## Ribonuclease P protein subunit p30 (Rpp30) in Mus musculus

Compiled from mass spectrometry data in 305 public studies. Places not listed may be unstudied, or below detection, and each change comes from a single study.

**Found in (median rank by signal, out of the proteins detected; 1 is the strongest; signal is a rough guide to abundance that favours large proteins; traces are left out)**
immortalized macrophages: no. 170 of 4900 (1 study)
Pfa1 cells: no. 900 of 4100 (1 study)
BV-2 cells: no. 1200 of 6100 (4 studies, 1200 to 1900)
neuroblastoma tumor: no. 1500 of 8200 (2 studies, 1200 to 1800)
activated CD4+ T cells: no. 1200 of 4600 (2 studies)
pancreatic cancer cells: no. 1500 of 7100 (1 study)
pluripotent stem cells: no. 1700 of 7000 (1 study)
lung adenocarcinoma cells: no. 1500 of 5500 (1 study)
gastruloids: no. 1400 of 5000 (1 study)
retinal progenitor cells: no. 1400 of 4700 (1 study)
blood progenitor cells: no. 1900 of 8300 (1 study)
bone marrow: no. 1900 of 7600 (2 studies, 1600 to 2200)
CD4+ T cells: no. 1900 of 7100 (7 studies, 1700 to 3900)
small cell lung cancer cells: no. 1700 of 5700 (1 study)
CD8+ T cells: no. 1800 of 6700 (12 studies, middle half 1600 to 1900)
naive CD4+ T cells: no. 1400 of 3800 (3 studies, 1400 to 2000)
activated B cells: no. 2000 of 7800 (2 studies, 1900 to 2200)
Th2 cells: no. 2000 of 7200 (2 studies, 1700 to 2200)
kidney medullary cells: no. 1500 of 4200 (1 study)
spermatocytes: no. 2000 of 7000 (1 study)
iKras PDAC cells: no. 1700 of 5100 (1 study)
microglia: no. 1900 of 6700 (6 studies, 360 to 6500)
neural stem cells: no. 1900 of 6000 (2 studies, 1700 to 2100)
embryonic stem cells: no. 1700 of 5000 (25 studies, middle half 1300 to 2000)
LM3 cells: no. 1900 of 5800 (1 study)
IMG microglial cells: no. 2200 of 7700 (2 studies, 2000 to 2400)
large intestine: no. 2100 of 7300 (1 study)
head: no. 1900 of 5800 (1 study)
activated splenocytes: no. 1800 of 5000 (1 study)
T-cell blasts: no. 1700 of 4100 (1 study)
embryo: no. 2000 of 5700 (1 study)
somites: no. 2300 of 7500 (1 study)
embryo head: no. 2300 of 7400 (1 study)
spleen B cells: no. 2100 of 5900 (2 studies, 1900 to 2200)
Pfa1 embryonic fibroblasts: no. 1400 of 2800 (1 study)
alveolar macrophages: no. 1700 of 4000 (1 study)
spleen T cells: no. 1600 of 3300 (1 study)
mIMCD-3 cells: no. 1900 of 5100 (2 studies, 1500 to 2400)
AML12 cells: no. 1800 of 4100 (3 studies, 1600 to 2200)
spinal cord macrophages: no. 2500 of 8400 (1 study)
cancer-associated fibroblasts: no. 2100 of 5500 (1 study)
thymus: no. 2500 of 7800 (3 studies, 2200 to 2500)
primary myoblasts: no. 2000 of 5000 (2 studies, 1900 to 2100)
bone marrow pro/pre-B cells: no. 1800 of 4200 (1 study)
cytotoxic T cells: no. 2300 of 6600 (5 studies, 1900 to 2500)
marginal zone B cells: no. 2000 of 4900 (1 study)
splenic marginal zone B cells: no. 2000 of 4900 (1 study)
intestinal organoids: no. 2100 of 5300 (2 studies, 1800 to 2400)
blastocyst: no. 1900 of 4300 (4 studies, 1300 to 2500)
B cells: no. 2400 of 6800 (2 studies, 2300 to 2500)
E0771 cells: no. 2300 of 6000 (1 study)
anterior presomitic mesoderm: no. 2600 of 7500 (1 study)
Ba/F3 cells: no. 2100 of 4900 (3 studies, 1600 to 2300)
neocortex: no. 2200 of 5100 (1 study)
Y1 cells: no. 1800 of 3400 (1 study)
spleen: no. 2700 of 7800 (8 studies, middle half 2100 to 3700)
embryonic fibroblasts: no. 2500 of 6400 (20 studies, middle half 2200 to 2700)
jejunum: no. 2700 of 7600 (2 studies, 2500 to 3000)
KP-1 cells: no. 1900 of 3600 (1 study)
hematopoietic progenitor cells: no. 2600 of 6600 (1 study)
CLU177 cells: no. 2000 of 4100 (1 study)
spermatogonia: no. 2500 of 5900 (2 studies, 1900 to 3100)
muscle stem cells: no. 2500 of 5900 (2 studies, 2400 to 2500)
posterior presomitic mesoderm: no. 2800 of 7400 (1 study)
T cells: no. 2500 of 6100 (3 studies, 1900 to 2700)
preMegE bone marrow progenitors: no. 2100 of 4200 (1 study)
preCFU-E bone marrow progenitors: no. 2200 of 4400 (1 study)
AML cells: no. 2500 of 5600 (1 study)
pancreatic cancer organoids: no. 2400 of 5100 (1 study)
peritoneal macrophages: no. 2800 of 6800 (1 study)
colon: no. 3200 of 8800 (3 studies, 3100 to 4400)
B16-F10 cells: no. 2900 of 7400 (1 study)
Hepa 1-6 cells: no. 2700 of 6100 (2 studies, 2400 to 3000)
cultured microglia: no. 2900 of 7000 (1 study)
paw skin: no. 2900 of 6900 (2 studies, 2600 to 3100)
ovary: no. 2900 of 6900 (2 studies, 2300 to 3400)
LLC cells: no. 2600 of 5500 (1 study)
astrocytes: no. 2900 of 6800 (2 studies, 2700 to 3000)
C2C12 myotubes: no. 2100 of 3800 (3 studies, 1500 to 2200)
MEF cells: no. 2500 of 5100 (1 study)
embryonic cerebral cortex: no. 2800 of 6200 (2 studies, 2600 to 2900)
KPK cells: no. 2100 of 3700 (1 study)
preosteoclasts: no. 2700 of 5600 (1 study)
kidney glomerulus: no. 3400 of 8800 (1 study)
immortalized bone marrow-derived macrophages: no. 2600 of 5100 (3 studies, 2000 to 3200)
NIH-3T3 cells: no. 2600 of 4900 (5 studies, 1900 to 2800)
macrophages: no. 2700 of 5500 (2 studies, 1800 to 3600)
lineage-negative bone marrow cells: no. 2300 of 4000 (1 study)
bone marrow-derived macrophages: no. 3000 of 6300 (5 studies, 2300 to 3300)
C2C12 cells: no. 2900 of 6100 (2 studies, 2500 to 3300)
N9 microglia: no. 3000 of 6300 (1 study)
glomeruli: no. 3700 of 9700 (1 study)
forebrain excitatory neurons: no. 2600 of 4700 (1 study)
bone marrow monocytes: no. 2500 of 4100 (1 study)
midbrain: no. 2800 of 5100 (1 study)
RAW264.7 cells: no. 2800 of 5300 (3 studies, 1900 to 3600)
osteoclasts: no. 2300 of 3400 (1 study)
retina: no. 3100 of 6100 (5 studies, 2200 to 4500)
naive CD8+ T cells: no. 2700 of 4700 (2 studies, 1900 to 3500)
bEnd.3 cells: no. 2900 of 5300 (2 studies, 2600 to 3200)
colon (Mus musculus with Citrobacter rodentium): no. 2700 of 4700 (1 study)
lung tumor: no. 3000 of 5500 (1 study)
small intestine: no. 3100 of 6000 (2 studies, 2500 to 3700)
GT1-7 cells: no. 2600 of 4200 (1 study)
J774A.1 cells: no. 3100 of 5900 (1 study)
ileum: no. 3200 of 6100 (1 study)
bone marrow inflammatory monocytes: no. 3300 of 6700 (1 study)
fibroblasts: no. 3300 of 6400 (2 studies, 2700 to 3800)
pancreatic epithelial cells: no. 3000 of 5400 (1 study)
blood myeloid cells: no. 3200 of 6000 (1 study)
Th17 cells: no. 2800 of 4600 (2 studies, 1500 to 4000)
skin fibroblasts: no. 3000 of 5400 (1 study)
mini-oocytes: no. 3200 of 6000 (1 study)
spinal cord stem cell cultures: no. 2900 of 4900 (1 study)
MIN6 cells: no. 3800 of 8300 (1 study)
distal colon: no. 3300 of 6000 (1 study)
CGR8 cells: no. 3300 of 6000 (1 study)
gonadal adipose tissue: no. 3400 of 6400 (1 study)
pancreatic islets: no. 3900 of 8400 (3 studies, 3900 to 4100)
aorta: no. 3000 of 4800 (1 study)
proximal colon: no. 3300 of 5900 (1 study)
podocytes: no. 3700 of 7400 (1 study)
pancreas: no. 3800 of 7400 (2 studies, 3300 to 4200)
MutuDC cells: no. 3600 of 6400 (1 study)
liver: no. 3800 of 7200 (16 studies, middle half 3500 to 4600)
lymph node T cells: no. 3800 of 7000 (1 study)
round spermatids: no. 3800 of 7000 (1 study)
BMA3.1A7 cells: no. 3400 of 5500 (1 study)
tenocytes: no. 3600 of 6200 (1 study)
brown adipose tissue: no. 4100 of 7900 (1 study)
lung: no. 4000 of 7400 (8 studies, middle half 3300 to 5100)
cerebellum: no. 3600 of 6000 (1 study)
adipose tissue: no. 3700 of 6500 (1 study)
NSC-34 cells: no. 3700 of 6300 (1 study)
subcutaneous adipose tissue: no. 4400 of 8700 (1 study)
splenic red pulp macrophages: no. 3800 of 6400 (1 study)
visceral adipose tissue: no. 4400 of 8700 (1 study)
stomach: no. 4200 of 7700 (3 studies, 2100 to 5100)
cortical neurons: no. 3700 of 6200 (4 studies, 2900 to 4900)
subcutaneous white adipose tissue: no. 4000 of 7100 (2 studies, 2900 to 5100)
colon epithelial cells: no. 3300 of 4700 (3 studies, 1800 to 5300)
ML-1 cells: no. 4000 of 7000 (1 study)
intestine: no. 3800 of 6200 (2 studies, 2700 to 4900)
cardiomyocytes: no. 3600 of 5500 (1 study)
hippocampal neurons: no. 4200 of 7300 (2 studies, 3900 to 4400)
intestinal epithelial cells: no. 4200 of 7300 (1 study)
kidney: no. 4100 of 6800 (7 studies, 2000 to 7300)
B16 cells: no. 3800 of 5600 (1 study)
testis: no. 4600 of 8400 (3 studies, 3700 to 5300)
brain endothelial cells: no. 4300 of 7200 (1 study)
γδT17 cells: no. 4000 of 6100 (1 study)
liver sinusoidal endothelial cells: no. 4100 of 6500 (1 study)
dorsal root ganglion: no. 4600 of 7900 (3 studies, 3400 to 5100)
hepatoma cells: no. 4900 of 8600 (1 study)
kidney tubules: no. 4300 of 6600 (1 study)
lung fibroblasts: no. 4500 of 7100 (1 study)
cerebral cortex: no. 4500 of 6900 (2 studies, 4400 to 4500)
MH22a cells: no. 4400 of 6300 (1 study)
brain: no. 5000 of 8400 (4 studies, 4100 to 6300)
thoracic aorta: no. 4900 of 7900 (1 study)
mast cells: no. 4500 of 6600 (1 study)
glomerulus: no. 5000 of 7400 (2 studies, 4200 to 5700)
primary neurons: no. 5900 of 9200 (1 study)
thalamus: no. 5800 of 8800 (1 study)

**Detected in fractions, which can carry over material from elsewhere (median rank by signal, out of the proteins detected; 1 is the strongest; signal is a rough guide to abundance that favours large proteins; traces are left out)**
embryonic stem cells, nucleus: no. 710 of 5400 (2 studies, 650 to 760)
embryonic stem cells, nuclear extract: no. 600 of 3800 (1 study)
embryonic stem cells, chromatin: no. 830 of 6100 (2 studies, 740 to 920)
embryonic fibroblasts, chromatin gradient fraction 2: no. 480 of 1900 (1 study)
C2C12 cells, nucleus: no. 920 of 5800 (1 study)
gonadal white adipocytes, culture medium: no. 1300 of 6900 (1 study)
bone marrow, cytoplasm: no. 1700 of 7300 (1 study)
bone marrow, membranes: no. 2100 of 8900 (1 study)

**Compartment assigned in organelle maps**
nucleus: liver

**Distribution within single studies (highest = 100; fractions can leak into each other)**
blastocyst 100, morula 32, 8-cell embryo 22
BV-2 cells 100, microglia 56, cultured microglia 22
bone marrow 100, spleen 86, large intestine 81, stomach 80, down to heart 35
paw skin 100, dorsal root ganglion 45, sciatic nerve 21, dorsal spinal cord 14
fractions of 4T1 cells: small extracellular vesicles 100, 2800 g pellet 90, large extracellular vesicles 78, blebbisomes 19, down to motile vesicles 12

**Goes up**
blastocyst vs full-grown oocyte [blastocysts from C57BL/6J female x PWK/PhJ male mice, cultured in vitro from 8-cell embryos vs full-grown oocytes of C57BL/6J female mice]: quantified only in Blastocyst (n=2)
APP NL-G-F knock-in vs wild type, 12 months old [CD11b-positive microglia isolated from cerebrum of mice]: 1.6× (n=3)
rod-specific Vhl knockout vs control [photoreceptor segments of retinas from 2.5-month-old mice]: 3.7× (n=6)

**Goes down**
Compound 27 Elovl1 inhibitor (5 days) vs vehicle [cytoplasmic fraction of bone marrow cells from INR leukemic mice co-cultured with bone marrow endothelial cells]: 1.5× (n=3)
4 weeks vs 1 week of age [brain of C57BL/6J mice]: 1.9× (n=9)
C. rodentium-attached vs non-attached cells, wild-type infection at 6 dpi [EpCAM+ colonic epithelial cells sorted from distal colon of C57BL/6 mice]: 1.4× (n=3)
dTAG-V1 (24 h) vs DMSO [ZFP143-FKBP knock-in E14 mouse embryonic stem cells]: 1.8× (n=4)
heterozygous Chchd10 mutant knock-in vs wild type [heart tissue of mice]: 1.4× (n=4)
high-fat diet-induced obesity vs chow-fed control [inguinal white adipose tissue of adult male C57BL/6J mice]: quantified only in chow control (n=5)
differentiated enterocyte-like state (Wnt inhibition with IWP-2) vs crypt-like state (Wnt stimulation with CHIR99021) [mini-gut organoids grown from mouse Lgr5+ intestinal stem cells in Matrigel]: 1.7× (n=3)
differentiated (Wnt inhibition, IWP-2) vs crypt-like (Wnt stimulation, CHIR99021) [mini-gut organoids grown in Matrigel from mouse Lgr5+ intestinal stem cells]: 1.7× (n=3)
4 weeks vs 1 week of age [kidney of C57BL/6J mice]: 1.5× (n=10)
IL-4 vs untreated [cultured primary mouse mast cells]: 1.6× (n=4)
IgE and IL-4 vs untreated [cultured primary mouse mast cells]: 1.6× (n=4)
E17 vs E15.5 [polysome fraction from neocortex of CD-1 mice]: 1.7× (n=3)
valinomycin vs vehicle [mouse NIH-3T3 fibroblasts]: quantified only in DMSO control (n=3)
postnatal day 5 vs day 2 [oocytes isolated from mouse ovaries]: 4.5× (n=6)
cold (5 °C) vs thermoneutral (30 °C), 3 weeks [subcutaneous white adipose tissue of male C57BL/6J mice]: 1.5× (n=5)

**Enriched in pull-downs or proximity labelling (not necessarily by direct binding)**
Advillin-Cre TurboID vs Cre-negative control, both given biotin water [streptavidin pull-downs from L3-L5 dorsal root ganglia of adult mice fed biotin water]: quantified only in TurboID neurons (n=8)
EdU pulse-chase (2 h) vs DMSO control with 2 h chase [streptavidin pull-downs of EdU-labelled DNA-bound proteins from murine polyomavirus-infected C57 mouse embryonic fibroblasts]: quantified only in Chase EdU (n=5)

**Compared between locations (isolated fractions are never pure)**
MoVes vs small EVs [extracellular vesicles from mouse 4T1 breast cancer cells]: 7.6× lower (n=3)
MoVes vs large EVs [extracellular vesicles from mouse 4T1 breast cancer cells]: 7.8× lower (n=3)
kidney vs liver, ZT7 [Mus musculus nuclear extract]: 2.7× lower (n=3)
lung vs liver, ZT7 [Mus musculus nuclear extract]: 1.7× lower (n=3)
outer nuclear layer vs photoreceptor segments, in control mice [Mus musculus]: 11× higher (n=6)
TIS vs parental cell lysate [Mus musculus T-cell blasts]: quantified only in CD4 T cells (n=3)
TIS vs parental cell lysate [Mus musculus T-cell blasts]: quantified only in CD8 T cells (n=3)
exosomes vs parental cell lysate [Mus musculus T-cell blasts]: 3.3× lower (n=3)
thymus vs spleen [Mus musculus]: 1.5× higher (n=3)

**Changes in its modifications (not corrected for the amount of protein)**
S251 phosphorylation (O88796): insulin (100 nM, 10 min) vs no insulin, in control cells [mouse 3T3-L1 adipocytes differentiated in culture]: 4.1× higher (n=6)
S251 phosphorylation (O88796): chronic insulin vs untreated, both insulin-stimulated [mouse 3T3-L1 adipocytes differentiated in culture]: 8.5× lower (n=4)
S251 phosphorylation (O88796): ruxolitinib and EPO vs EPO alone, wild-type JAK2 [mouse Ba/F3 pro-B cells expressing JAK2]: 8.8× lower (n=4)
S251 phosphorylation (O88796): 32 °C vs 37 °C, both in 350 mOsm/l medium [quiescent primary lung fibroblasts from mice, grown to confluence in culture]: 2.5× lower (n=2)
S251 phosphorylation (O88796): Fgfr2 lacking exon 18 overexpression vs GFP [mouse NMuMG mammary epithelial cells stably expressing the indicated construct]: 2.1× higher (n=4)
S251 phosphorylation (O88796): Fgfr2 lacking exon 18 vs full-length Fgfr2 [mouse NMuMG mammary epithelial cells stably expressing the indicated construct]: 2.8× higher (n=4)
S251 phosphorylation (O88796): Fgfr2 lacking exon 18 fused to Bicc1 vs full-length Fgfr2 fused to Bicc1 [mouse NMuMG mammary epithelial cells stably expressing the indicated construct]: 2× higher (n=3)
S257 phosphorylation (O88796): 4OHT induction of cRAF-ErT2 (2 h) vs non-induced, both with DMSO [Erk1-knockout, Erk2-null mouse embryonic stem cells expressing analogue-sensitive Erk2 Q103A and inducible cRAF-ErT2]: 2.5× higher (n=3)